NRP1, Putative RNA-binding protein involved in heterochromatin assembly in Saccharomyces cerevisiae

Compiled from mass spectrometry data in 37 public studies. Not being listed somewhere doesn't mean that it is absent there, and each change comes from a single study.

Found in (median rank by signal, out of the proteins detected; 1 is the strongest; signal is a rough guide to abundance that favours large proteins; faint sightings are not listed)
  cultured cells	#1900 of 3800 (32 studies, middle half 1700 to 2100)

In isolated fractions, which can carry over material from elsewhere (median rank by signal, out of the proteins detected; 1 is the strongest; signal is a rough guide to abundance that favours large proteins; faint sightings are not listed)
  cultured cells, 12,000 g pellet	#750 of 3600 (1 study)
  cultured cells, chromatin	#870 of 4600 (1 study)
  cultured cells, 24,000 g pellet	#750 of 3400 (1 study)
  cultured cells, 78,000 g pellet	#740 of 2800 (1 study)
  cultured cells, 6,000 g pellet	#890 of 4000 (1 study)
  cultured cells, cytosol	#730 of 2600 (1 study)
  cultured cells, 1,000 g pellet	#950 of 3900 (1 study)
  cultured cells, 3,000 g pellet	#990 of 3900 (1 study)

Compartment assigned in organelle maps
  cytosol (UniProt gives chromosome and nucleus)	yeast cells

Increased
  Saccharomyces cerevisiae cells; 30 min recovery vs YPE growth, wild type: 1.8x (n=3)
  Saccharomyces cerevisiae cells; 2 h recovery vs YPE growth, wild type: 2.7x (n=3)

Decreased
  wild-type Saccharomyces cerevisiae cells grown in SCD medium; tunicamycin (4 h) vs untreated: 7.9x (n=4)
  wild-type Saccharomyces cerevisiae cells grown in SCD medium; tunicamycin (4 h) vs untreated, in rpn4 deletion cells: 3.7x (n=4)
  soluble fraction of Saccharomyces cerevisiae cultures; 46 °C for 30 min vs 25 °C: 4.2x (n=3)
  Saccharomyces cerevisiae cells; Hsf1 depletion with Msn2/Msn4 deletion vs wild type, at 42 °C for 60 min: 3.7x (n=3)
  whole-cell homogenate of Saccharomyces cerevisiae (strain SSY122) cells grown in SCD medium; 8 mM DTT (2 h) vs untreated: 1.6x (n=3)
  whole-cell homogenate of Saccharomyces cerevisiae (strain SSY122) cells grown in SCD medium; 2 ug/ml tunicamycin (3 h) vs untreated: 2.5x (n=3)
  Saccharomyces cerevisiae cells; ethanol vs glucose as carbon source, wild type: quantified only in WT glucose (n=4)

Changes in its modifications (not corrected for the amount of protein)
  S345 phosphorylation (P32770): Saccharomyces cerevisiae cells grown in synthetic dextrose complete medium; rim15 deletion vs wild type, both treated with rapamycin for 1 h: 1.9x higher (n=3)
  S455 phosphorylation (P32770): Saccharomyces cerevisiae cells grown in SD medium; 8 days of starvation vs exponential growth, both untreated: 3.4x lower (n=3)
  S455 phosphorylation (P32770): Saccharomyces cerevisiae BY4741 cells; starvation vs exponential growth: 2.2x lower (n=2)
  S630 phosphorylation (P32770): Saccharomyces cerevisiae wild-type cells grown in synthetic dextrose complete medium; nitrogen starvation vs exponential growth, wild type: 1.7x lower (n=6)
  S634 phosphorylation (P32770): Saccharomyces cerevisiae wild-type cells grown in synthetic dextrose complete medium; nitrogen starvation vs exponential growth, wild type: 2x lower (n=6)
  S687 phosphorylation (P32770): Saccharomyces cerevisiae wild-type cells grown in synthetic dextrose complete medium; nitrogen starvation vs exponential growth, wild type: 2.9x lower (n=6)
  T632 phosphorylation (P32770): Saccharomyces cerevisiae wild-type cells grown in synthetic dextrose complete medium; nitrogen starvation vs exponential growth, wild type: 3.8x lower (n=6)